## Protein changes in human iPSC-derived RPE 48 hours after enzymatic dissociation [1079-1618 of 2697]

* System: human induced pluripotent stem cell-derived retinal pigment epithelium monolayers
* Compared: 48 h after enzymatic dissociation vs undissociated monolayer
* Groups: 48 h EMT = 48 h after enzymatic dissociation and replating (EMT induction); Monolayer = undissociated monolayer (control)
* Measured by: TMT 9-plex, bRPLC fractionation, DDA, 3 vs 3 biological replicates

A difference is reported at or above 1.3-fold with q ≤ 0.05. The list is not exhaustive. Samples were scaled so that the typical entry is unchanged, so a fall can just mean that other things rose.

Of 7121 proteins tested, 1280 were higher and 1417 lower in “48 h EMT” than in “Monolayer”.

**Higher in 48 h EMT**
gene name,accession,fold,q
EXOSC1,Q9Y3B2,1.5×,2e-07
EIF2S1,P05198,1.5×,2e-07
SPAG1,Q07617,1.5×,5e-06
TTC1,Q99614,1.5×,2e-07
MICAL3,Q7RTP6,1.5×,2e-07
TUBA1C,Q9BQE3,1.5×,2e-07
MAK16,Q9BXY0,1.5×,2e-07
NCBP2,P52298,1.5×,4e-07
PAAT,Q9H8K7,1.5×,3e-05
RPL24,P83731,1.5×,3e-07
ACAT2,Q9BWD1,1.5×,2e-07
CETN3,O15182,1.5×,4e-06
SPECC1L,Q69YQ0,1.5×,2e-07
ARAP3,Q8WWN8,1.5×,2e-07
FABP5,Q01469,1.5×,2e-07
OGFOD1,Q8N543,1.5×,2e-07
BNC1,Q01954,1.5×,1e-05
RPS29,P62273,1.5×,3e-07
UTP6,Q9NYH9,1.5×,2e-07
IRAK2,O43187,1.5×,1e-06
PIEZO1,Q92508,1.5×,2e-07
NIFK,Q9BYG3,1.5×,2e-07
GNL3,Q9BVP2,1.5×,2e-07
UTP18,Q9Y5J1,1.5×,2e-07
NOM1,Q5C9Z4,1.5×,6e-07
TGFBR2,P37173,1.5×,7e-06
NOL11,Q9H8H0,1.5×,2e-07
EIF4H,Q15056,1.5×,2e-07
GTPBP4,Q9BZE4,1.5×,2e-07
ZNF860/ZNF702P/ZNF813/…,A6NHJ4,1.5×,2e-05
SRA1,Q9HD15,1.5×,5e-07
SPATS2,Q86XZ4,1.5×,2e-07
NOB1,Q9ULX3,1.5×,5e-07
PHLDB1,Q86UU1,1.5×,2e-07
DDX54,Q8TDD1,1.5×,2e-07
TRIO,O75962,1.5×,2e-07
RRP7A/RRP7BP,Q9Y3A4,1.5×,2e-05
SET,Q01105,1.5×,2e-07
ARHGAP42,A6NI28,1.5×,0.0003
RIF1,Q5UIP0,1.5×,2e-07
TGFB1I1,O43294,1.5×,2e-07
RNF10,Q8N5U6,1.5×,2e-05
TNS3,Q68CZ2,1.5×,2e-07
MAP7D1,Q3KQU3,1.5×,2e-07
DIMT1,Q9UNQ2,1.5×,2e-07
RPL18A,Q02543,1.5×,2e-07
WDR36,Q8NI36,1.5×,2e-07
RPL26,P61254,1.5×,2e-07
RBM28,Q9NW13,1.5×,2e-07
IFIT3,O14879,1.5×,2e-07
POP1,Q99575,1.5×,2e-07
RPL6,Q02878,1.5×,2e-07
UBE4B,O95155,1.5×,2e-07
LRRC59,Q96AG4,1.5×,2e-07
HSP90AB1,P08238,1.5×,2e-07
KPNB1,Q14974,1.5×,2e-07
GIPC1,O14908,1.5×,2e-07
MGLL,Q99685,1.5×,4e-07
GRWD1,Q9BQ67,1.5×,2e-07
KRT19,P08727,1.5×,2e-07
ESYT1,Q9BSJ8,1.5×,2e-07
DNAJB4,Q9UDY4,1.5×,2e-07
TAF15,Q92804,1.5×,3e-07
JUN,P05412,1.5×,4e-07
RPL7,P18124,1.5×,3e-07
PHF6,Q8IWS0,1.5×,3e-07
EXOSC9,Q06265,1.5×,2e-07
MYO9B,Q13459,1.5×,3e-07
MSH2,P43246,1.5×,3e-07
UTP20,O75691,1.5×,3e-07
PPP2R1B,P30154,1.5×,7e-06
UTP25,Q68CQ4,1.5×,2e-07
TMEM120B,A0PK00,1.5×,1e-05
RPLP0/RPLP0P6,P05388,1.5×,3e-07
UBAP2L,Q14157,1.5×,2e-07
C8orf33,Q9H7E9,1.5×,3e-07
LARP4B,Q92615,1.5×,3e-07
ZNF217,O75362,1.5×,4e-07
MTREX,P42285,1.5×,2e-07
NRP2,O60462,1.5×,3e-07
ARHGEF2,Q92974,1.5×,2e-07
RBPMS,Q93062,1.5×,3e-07
CHORDC1,Q9UHD1,1.5×,2e-07
CLTA,P09496,1.5×,0.004
IPO11,Q9UI26,1.5×,3e-07
DEK,P35659,1.5×,3e-07
RECQL,P46063,1.5×,3e-07
CPD,O75976,1.5×,3e-07
TAX1BP3,O14907,1.5×,3e-07
RPL35,P42766,1.5×,2e-07
NOC2L,Q9Y3T9,1.5×,2e-07
GPC1,P35052,1.5×,3e-07
KRI1,Q8N9T8,1.5×,3e-07
NSD2,O96028,1.5×,3e-07
RPS6KA3,P51812,1.5×,3e-07
STAU1,O95793,1.5×,3e-07
QSOX2,Q6ZRP7,1.5×,3e-07
MAP7D3,Q8IWC1,1.5×,3e-07
USP10,Q14694,1.5×,3e-07
RBIS,Q8N0T1,1.5×,0.0001
KIF1B,O60333,1.5×,3e-07
NT5E,P21589,1.5×,2e-07
ARHGAP29,Q52LW3,1.5×,5e-07
MCAM,P43121,1.5×,5e-07
RPL36A,P83881,1.5×,8e-06
RRP12,Q5JTH9,1.5×,3e-07
PPAN,Q9NQ55,1.5×,3e-07
RPL3,P39023,1.5×,3e-07
WDR3,Q9UNX4,1.5×,3e-07
MAFF,Q9ULX9,1.5×,9e-05
PROSER2,Q86WR7,1.5×,8e-06
TXNRD1,Q16881,1.5×,3e-07
UCK2,Q9BZX2,1.5×,3e-07
NPTX2,P47972,1.5×,1e-05
RPL36,Q9Y3U8,1.5×,3e-07
LRCH1,Q9Y2L9,1.5×,1e-06
TMED3,Q9Y3Q3,1.5×,1e-06
SSRP1,Q08945,1.5×,3e-07
PPP1R13L,Q8WUF5,1.5×,3e-07
IPO4,Q8TEX9,1.5×,3e-07
CDK2AP1/CDK2AP2,O14519,1.5×,6e-06
CNN2,Q99439,1.5×,3e-07
ORC4,O43929,1.5×,4e-07
CDCA7L,Q96GN5,1.5×,1e-06
ITGB1,P05556,1.5×,3e-07
PABPC1/PABPC3,P11940,1.5×,3e-07
PLIN3,O60664,1.5×,3e-07
SHC1,P29353,1.5×,8e-07
PAK1IP1,Q9NWT1,1.5×,3e-07
RPL10A,P62906,1.5×,3e-07
EXOSC3,Q9NQT5,1.5×,3e-07
BTAF1,O14981,1.5×,2e-07
IMPDH2,P12268,1.5×,4e-07
RPL7A,P62424,1.5×,4e-07
HAUS3,Q68CZ6,1.5×,2e-06
ABCE1,P61221,1.5×,4e-07
MBNL2,Q5VZF2,1.5×,9e-05
RPS23,P62266,1.5×,4e-07
FBLIM1,Q8WUP2,1.5×,4e-07
UBXN8,O00124,1.5×,0.0004
ISG20L2,Q9H9L3,1.5×,3e-06
RPL30,P62888,1.5×,3e-07
PCDHGC3,Q9UN70,1.5×,9e-05
LRRC8C,Q8TDW0,1.5×,4e-07
SUMO1,P63165,1.5×,4e-07
SHOC2,Q9UQ13,1.5×,8e-07
MKLN1,Q9UL63,1.5×,5e-05
VIM,P08670,1.5×,4e-07
PFKFB3,Q16875,1.5×,7e-06
HMGB3,O15347,1.5×,4e-07
RPL23,P62829,1.5×,4e-07
EIF3I,Q13347,1.5×,4e-07
RPS19,P39019,1.5×,4e-07
CCT6A,P40227,1.5×,4e-07
DDX3X/DDX3Y,O00571,1.5×,4e-07
CTPS1,P17812,1.5×,4e-07
ELOC,Q15369,1.5×,0.0002
PES1,O00541,1.5×,4e-07
CBL,P22681,1.5×,4e-07
RRS1,Q15050,1.5×,2e-06
RPL38,P63173,1.5×,4e-07
YWHAH,Q04917,1.5×,4e-07
NUSAP1,Q9BXS6,1.5×,0.0003
NSRP1,Q9H0G5,1.5×,4e-07
LCP1,P13796,1.5×,4e-07
ASCC3,Q8N3C0,1.5×,4e-07
PRRC2C,Q9Y520,1.5×,4e-07
IPO8,O15397,1.5×,4e-07
TBL3,Q12788,1.5×,4e-07
PRKAR1A,P10644,1.5×,4e-07
FABP4,P15090,1.5×,1e-06
RPL10,P27635,1.5×,4e-07
TMEM165,Q9HC07,1.5×,4e-07
DGKA,P23743,1.5×,8e-07
MACF1,Q9UPN3,1.5×,4e-07
ECD,O95905,1.5×,1e-06
RPL19,P84098,1.5×,4e-07
UTP4,Q969X6,1.5×,5e-07
EXOSC5,Q9NQT4,1.5×,0.0001
RIN1,Q13671,1.5×,0.0002
GSPT1,P15170,1.5×,4e-07
CDK12,Q9NYV4,1.5×,0.0006
TPM4,P67936,1.5×,4e-05
SPAG7,O75391,1.5×,3e-07
CDKN2A,P42771,1.5×,6e-07
RPL13,P26373,1.5×,4e-07
EMG1,Q92979,1.5×,5e-07
UBE2E1,P51965,1.5×,5e-07
CFL1,P23528,1.5×,5e-07
NACA,E9PAV3,1.5×,3e-07
PYGO1,Q9Y3Y4,1.5×,6e-05
DNAH10,Q8IVF4,1.5×,2e-05
RPL21,P46778,1.5×,5e-07
POLR2E,P19388,1.5×,5e-07
DNAH3,Q8TD57,1.5×,4e-07
SERPINE1,P05121,1.5×,5e-07
WDR17,Q8IZU2,1.5×,7e-06
FBXO9,Q9UK97,1.5×,8e-06
MORF4L2,Q15014,1.5×,4e-06
ISG15,P05161,1.5×,9e-06
FLNB,O75369,1.5×,5e-07
SH3D19,Q5HYK7,1.5×,2e-05
NAT10,Q9H0A0,1.5×,4e-07
ACTBL2,Q562R1,1.5×,8e-06
GIMAP8,Q8ND71,1.5×,2e-05
SRM,P19623,1.5×,5e-07
RRP1B,Q14684,1.5×,5e-07
PDCD5,O14737,1.5×,6e-07
GTF2E1,P29083,1.5×,4e-06
MTMR10,Q9NXD2,1.5×,4e-07
RIPK2,O43353,1.5×,6e-07
AAGAB,Q6PD74,1.5×,5e-07
TRIM5,Q9C035,1.5×,5e-07
NSD1,Q96L73,1.5×,8e-06
DAP3,P51398,1.5×,5e-07
LGALS3,P17931,1.5×,1e-06
PARP2,Q9UGN5,1.4×,3e-05
RB1,P06400,1.4×,6e-07
CNBP,P62633,1.4×,5e-07
DDX24,Q9GZR7,1.4×,6e-07
PHAX,Q9H814,1.4×,2e-06
TRANK1,O15050,1.4×,6e-06
NCAPG2,Q86XI2,1.4×,4e-05
EXOSC6,Q5RKV6,1.4×,5e-07
TLN1,Q9Y490,1.4×,6e-07
ANAPC2,Q9UJX6,1.4×,2e-05
RBM23,Q86U06,1.4×,6e-06
STAU2,Q9NUL3,1.4×,6e-07
TRMT1,Q9NXH9,1.4×,6e-07
RPS28,P62857,1.4×,5e-07
LARP4,Q71RC2,1.4×,5e-07
NT5C3A,Q9H0P0,1.4×,6e-07
RPL12,P30050,1.4×,6e-07
SENP1,Q9P0U3,1.4×,3e-05
GTPBP2,Q9BX10,1.4×,0.001
ZKSCAN1,P17029,1.4×,0.0003
EFNB1,P98172,1.4×,4e-05
RPL5,P46777,1.4×,5e-07
UBAP2,Q5T6F2,1.4×,5e-07
BYSL,Q13895,1.4×,6e-07
LMCD1,Q9NZU5,1.4×,6e-07
SHROOM3,Q8TF72,1.4×,8e-06
TTF2,Q9UNY4,1.4×,5e-06
RNF2,Q99496,1.4×,5e-07
STUB1,Q9UNE7,1.4×,6e-07
PGAM5,Q96HS1,1.4×,6e-07
COL12A1,Q99715,1.4×,6e-07
RIOK2,Q9BVS4,1.4×,1e-06
RPL13A/RPL13AP3,P40429,1.4×,6e-07
MAP1LC3B/MAP1LC3B2/MAP1LC3A,Q9GZQ8,1.4×,6e-07
SMNDC1,O75940,1.4×,5e-07
DUSP12,Q9UNI6,1.4×,2e-05
MYO19,Q96H55,1.4×,2e-05
MAPKAPK3,Q16644,1.4×,6e-07
PABPC4,Q13310,1.4×,6e-07
ACTN1,P12814,1.4×,6e-07
DDX47,Q9H0S4,1.4×,6e-07
NOC3L,Q8WTT2,1.4×,5e-07
CCT2,P78371,1.4×,7e-07
CEP97,Q8IW35,1.4×,7e-05
TNRC6A,Q8NDV7,1.4×,4e-06
NEXN,Q0ZGT2,1.4×,6e-07
SCARA3,Q6AZY7,1.4×,1e-06
TTC27,Q6P3X3,1.4×,7e-07
ARMC6,Q6NXE6,1.4×,3e-06
PPL,O60437,1.4×,2e-06
RPS20,P60866,1.4×,6e-07
COLGALT1,Q8NBJ5,1.4×,5e-07
ACTR8,Q9H981,1.4×,8e-07
BRIX1,Q8TDN6,1.4×,6e-07

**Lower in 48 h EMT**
gene,accession,fold,q
BCKDHB,P21953,1.6×,8e-08
ADAMTS7,Q9UKP4,1.6×,6e-06
MXRA5,Q9NR99,1.6×,2e-05
TMEM106B,Q9NUM4,1.6×,1e-07
PRXL2A,Q9BRX8,1.6×,9e-08
CCT6B,Q92526,1.6×,3e-06
PIP4P1,Q86T03,1.6×,1e-07
PHYHIPL,Q96FC7,1.6×,1e-07
COL14A1,Q05707,1.6×,1e-07
ADD1,P35611,1.6×,1e-07
SLC13A3,Q8WWT9,1.6×,4e-06
CRYAA,P02489,1.6×,1e-06
TBKBP1,A7MCY6,1.6×,2e-06
CRISPLD2,Q9H0B8,1.6×,4e-06
MAGI2,Q86UL8,1.6×,6e-06
IFI30,P13284,1.6×,3e-07
CACFD1,Q9UGQ2,1.6×,4e-07
SORL1,Q92673,1.6×,1e-07
BET1,O15155,1.6×,1e-07
ESPN,B1AK53,1.6×,1e-06
STX7,O15400,1.6×,1e-07
ADSS1,Q8N142,1.6×,1e-07
DGLUCY,Q7Z3D6,1.6×,1e-07
SLC37A4,O43826,1.6×,3e-05
ALDH1L2,Q3SY69,1.6×,1e-07
CPQ,Q9Y646,1.6×,1e-07
HSD17B8,Q92506,1.6×,1e-07
OTULINL,Q9NUU6,1.6×,2e-06
ZBTB47,Q9UFB7,1.6×,3e-07
GMPR,P36959,1.6×,1e-07
PLGRKT,Q9HBL7,1.6×,1e-07
WNT2B,Q93097,1.6×,1e-07
HMOX1,P09601,1.6×,1e-06
AUH,Q13825,1.6×,1e-07
NCCRP1,Q6ZVX7,1.6×,1e-07
SSBP2,P81877,1.6×,2e-06
SPATA20,Q8TB22,1.6×,1e-07
ATP1B1,P05026,1.6×,1e-07
SEPTIN3,Q9UH03,1.6×,1e-07
MMP2,P08253,1.6×,7e-06
ENPP1,P22413,1.6×,3e-05
NAGA,P17050,1.6×,1e-07
DENND1A,Q8TEH3,1.6×,2e-07
ABHD4,Q8TB40,1.6×,8e-07
FBP2,O00757,1.6×,1e-07
MINDY1,Q8N5J2,1.6×,3e-07
CLSTN3,Q9BQT9,1.6×,4e-06
SLC25A11,Q02978,1.6×,1e-07
LAMTOR3,Q9UHA4,1.6×,2e-07
SERPINB6,P35237,1.6×,1e-07
SYT17,Q9BSW7,1.6×,1e-07
CENPV,Q7Z7K6,1.6×,1e-07
GPRIN1,Q7Z2K8,1.6×,7e-07
NMNAT3,Q96T66,1.6×,1e-07
BDH2,Q9BUT1,1.6×,1e-07
FUCA1,P04066,1.6×,1e-07
PRR5,P85299,1.6×,5e-05
RAB9B,Q9NP90,1.6×,2e-06
EPHX2,P34913,1.6×,1e-07
MOCS1,Q9NZB8,1.6×,1e-07
HMGN4,O00479,1.6×,9e-05
STC2,O76061,1.6×,1e-07
ARHGEF10L,Q9HCE6,1.6×,1e-07
AGRN,O00468,1.6×,1e-07
ENPP4,Q9Y6X5,1.6×,1e-07
MIEN1,Q9BRT3,1.6×,2e-05
CRYL1,Q9Y2S2,1.6×,1e-07
SAT2,Q96F10,1.6×,2e-07
CLYBL,Q8N0X4,1.6×,1e-07
GSTA4,O15217,1.6×,2e-07
NLRX1,Q86UT6,1.6×,1e-07
MTG2,Q9H4K7,1.6×,3e-06
FRRS1L,Q9P0K9,1.6×,6e-07
DTX3,Q8N9I9,1.6×,4e-07
NHSL2,Q5HYW2,1.6×,1e-07
GLB1,P16278,1.6×,2e-07
LIG4,P49917,1.6×,1e-06
NDUFB8,O95169,1.6×,3e-07
CNTN3,Q9P232,1.6×,9e-06
ADCY6/ADCY5,O43306,1.6×,4e-06
SERPINB9,P50453,1.6×,2e-07
SEMA4D,Q92854,1.6×,0.0001
ACSL6,Q9UKU0,1.6×,2e-06
TMEM50B,P56557,1.6×,2e-06
ST3GAL4,Q11206,1.6×,2e-07
GNG11/GNGT2,P61952,1.6×,4e-05
HP1BP3,Q5SSJ5,1.6×,2e-07
TEX2,Q8IWB9,1.6×,1e-07
GLA,P06280,1.6×,2e-07
EPHB4,P54760,1.6×,2e-07
GSN,P06396,1.6×,1e-07
HSDL2,Q6YN16,1.5×,2e-07
PBLD,P30039,1.5×,3e-06
CA2,P00918,1.5×,2e-07
SORCS2,Q96PQ0,1.5×,1e-07
FKBP2,P26885,1.5×,2e-07
GPR143,P51810,1.5×,2e-07
ATP6V0D1,P61421,1.5×,2e-07
PCYOX1,Q9UHG3,1.5×,2e-07
SSBP3,Q9BWW4,1.5×,6e-06
CMC4,P56277,1.5×,2e-07
PURA,Q00577,1.5×,2e-07
HOGA1,Q86XE5,1.5×,2e-07
RELN,P78509,1.5×,2e-07
PTPRU,Q92729,1.5×,8e-06
FMNL2,Q96PY5,1.5×,2e-07
BSG,P35613,1.5×,2e-07
NDUFS7,O75251,1.5×,2e-07
TMEM260,Q9NX78,1.5×,3e-06
TMEM143,Q96AN5,1.5×,2e-07
EVL,Q9UI08,1.5×,4e-07
GALC,P54803,1.5×,2e-07
ACY1,Q03154,1.5×,2e-07
RIDA,P52758,1.5×,2e-07
MTPN,P58546,1.5×,4e-05
ALDH4A1,P30038,1.5×,2e-07
ITPR1,Q14643,1.5×,2e-07
ACSF2,Q96CM8,1.5×,2e-07
SDR39U1,Q9NRG7,1.5×,2e-07
SZT2,Q5T011,1.5×,5e-07
SELENOM,Q8WWX9,1.5×,1e-06
KSR1,Q8IVT5,1.5×,4e-05
DPYS,Q14117,1.5×,6e-06
TSPO,P30536,1.5×,2e-07
FBXO2,Q9UK22,1.5×,2e-07
C3,P01024,1.5×,2e-07
MYH11,P35749,1.5×,2e-07
CLGN,O14967,1.5×,2e-07
PC,P11498,1.5×,2e-07
LRRC57,Q8N9N7,1.5×,2e-07
GSTP1,P09211,1.5×,2e-07
PALMD,Q9NP74,1.5×,2e-07
WDFY1,Q8IWB7,1.5×,2e-07
SHROOM2,Q13796,1.5×,2e-07
ETFDH,Q16134,1.5×,2e-07
RRAGC,Q9HB90,1.5×,2e-07
NFIX,Q14938,1.5×,2e-07
LINC01387,J3KSC0,1.5×,2e-05
AMT,P48728,1.5×,2e-06
RECK,O95980,1.5×,4e-06
SLC11A2,P49281,1.5×,2e-07
FAM169A,Q9Y6X4,1.5×,2e-07
TSHZ2,Q9NRE2,1.5×,1e-05
IDS,P22304,1.5×,2e-07
VASN,Q6EMK4,1.5×,2e-07
ANO8,Q9HCE9,1.5×,9e-06
GCAT,O75600,1.5×,2e-07
ACAD8,Q9UKU7,1.5×,2e-07
ALDH7A1,P49419,1.5×,2e-07
H1-4,P10412,1.5×,2e-06
CASK,O14936,1.5×,2e-07
MTARC2,Q969Z3,1.5×,2e-07
TMEM98,Q9Y2Y6,1.5×,2e-07
ATP6V0A1,Q93050,1.5×,2e-07
SRGAP3,O43295,1.5×,2e-05
PECR,Q9BY49,1.5×,4e-06
ARVCF,O00192,1.5×,3e-07
LMBRD2,Q68DH5,1.5×,2e-06
ABHD14B,Q96IU4,1.5×,3e-07
RAB3IL1,Q8TBN0,1.5×,3e-07
PI4K2A,Q9BTU6,1.5×,3e-07
COP1,Q8NHY2,1.5×,3e-05
ROBO1,Q9Y6N7,1.5×,2e-07
TDRP,Q86YL5,1.5×,7e-05
RAB38,P57729,1.5×,2e-07
IDUA,P35475,1.5×,2e-07
TTC7B,Q86TV6,1.5×,3e-07
PTPMT1,Q8WUK0,1.5×,2e-07
FBXO44,Q9H4M3,1.5×,5e-06
IGSF3,O75054,1.5×,7e-07
PLCD1,P51178,1.5×,3e-07
GPRC5C,Q9NQ84,1.5×,2e-07
PLCXD3,Q63HM9,1.5×,2e-06
TPRN,Q4KMQ1,1.5×,2e-07
CDKN1B,P46527,1.5×,6e-06
CNEP1R1,Q8N9A8,1.5×,5e-05
DCXR,Q7Z4W1,1.5×,3e-07
PARD3B,Q8TEW8,1.5×,3e-07
TPK1,Q9H3S4,1.5×,3e-07
REEP5,Q00765,1.5×,3e-07
SLC30A10,Q6XR72,1.5×,4e-06
DAAM1,Q9Y4D1,1.5×,3e-07
LRATD1,Q96KN4,1.5×,8e-05
LRP8,Q14114,1.5×,6e-07
HACD3,Q9P035,1.5×,3e-07
PCIF1,Q9H4Z3,1.5×,3e-07
SMPDL3B,Q92485,1.5×,5e-07
BCKDHA,P12694,1.5×,2e-07
CTSA,P10619,1.5×,2e-07
TMEM151A,Q8N4L1,1.5×,3e-07
RDH11,Q8TC12,1.5×,2e-07
KAT2B,Q92831,1.5×,3e-06
ABHD10,Q9NUJ1,1.5×,2e-07
ATP5MG,O75964,1.5×,3e-07
RDH14,Q9HBH5,1.5×,3e-07
EPDR1,Q9UM22,1.5×,3e-07
TMEM179B,Q7Z7N9,1.5×,3e-07
LAMTOR2,Q9Y2Q5,1.5×,3e-07
DHRS7B,Q6IAN0,1.5×,3e-07
PEBP1,P30086,1.5×,3e-07
SLC16A1,P53985,1.5×,2e-07
SLC38A7,Q9NVC3,1.5×,2e-07
CPT2,P23786,1.5×,3e-07
SVBP,Q8N300,1.5×,0.0003
GALNS,P34059,1.5×,3e-07
TPPP3,Q9BW30,1.5×,3e-07
NIPSNAP1,Q9BPW8,1.5×,2e-06
TMEM101,Q96IK0,1.5×,8e-05
APC,P25054,1.5×,3e-07
GDPD1,Q8N9F7,1.5×,3e-07
PLPP1,O14494,1.5×,5e-06
STIM1,Q13586,1.5×,3e-07
DBT,P11182,1.5×,3e-07
ATP13A2,Q9NQ11,1.5×,1e-05
COX7A2,P14406,1.5×,2e-05
MECP2,P51608,1.5×,3e-07
CAB39L,Q9H9S4,1.5×,4e-07
MAP9,Q49MG5,1.5×,1e-06
TIMM9,Q9Y5J7,1.5×,1e-05
NEO1,Q92859,1.5×,3e-07
WWOX,Q9NZC7,1.5×,5e-07
OXCT1,P55809,1.5×,3e-07
TBC1D1,Q86TI0,1.5×,3e-07
SLC7A5,Q01650,1.5×,3e-07
CCDC127,Q96BQ5,1.5×,3e-07
PGAP6,Q9HCN3,1.5×,3e-07
RAP2B,P61225,1.5×,3e-07
SEMA4C,Q9C0C4,1.5×,3e-05
ECHDC2,Q86YB7,1.5×,1e-06
FUCA2,Q9BTY2,1.5×,4e-07
SVIP,Q8NHG7,1.5×,7e-06
SLC35B4,Q969S0,1.5×,9e-06
MEGF6,O75095,1.5×,6e-06
ABAT,P80404,1.5×,4e-07
QDPR,P09417,1.5×,3e-07
TMEM38B,Q9NVV0,1.5×,4e-07
SUN2,Q9UH99,1.5×,4e-07
NDUFB1,O75438,1.5×,4e-07
NAGPA,Q9UK23,1.5×,4e-07
EPM2A,O95278,1.5×,2e-06
DBI,P07108,1.5×,4e-05
DENND4A,Q7Z401,1.5×,4e-07
DECR1,Q16698,1.5×,4e-07
CDS2,O95674,1.5×,4e-07
STARD7,Q9NQZ5,1.5×,3e-07
MT-ND2/TXK,P03891,1.5×,3e-07
MMAA,Q8IVH4,1.5×,8e-07
IVD,P26440,1.5×,4e-07
TST,Q16762,1.5×,3e-07
TMEM132A,Q24JP5,1.5×,4e-07
CRACD,Q6ZU35,1.5×,7e-07
BORCS7,Q96B45,1.5×,1e-05
AIG1,Q9NVV5,1.5×,3e-06
HNMT,P50135,1.5×,4e-07
PRDX2,P32119,1.5×,4e-07
TPD52L1,Q16890,1.5×,4e-07
PGAP1,Q75T13,1.5×,2e-06
RALGAPA1,Q6GYQ0,1.5×,4e-07
PLA2G12A,Q9BZM1,1.5×,0.0001
GLUD2,P49448,1.5×,4e-07
ACSS3,Q9H6R3,1.5×,7e-07
ECI1,P42126,1.5×,4e-07
NOL3,O60936,1.5×,6e-06
MAP7,Q14244,1.5×,4e-07
ABCC5,O15440,1.5×,2e-05
SLC15A4,Q8N697,1.5×,4e-07
GNG2,P59768,1.5×,0.0005
ATP5MJ,P56378,1.5×,1e-06
DGUOK,Q16854,1.5×,4e-07
SLC12A9,Q9BXP2,1.5×,3e-07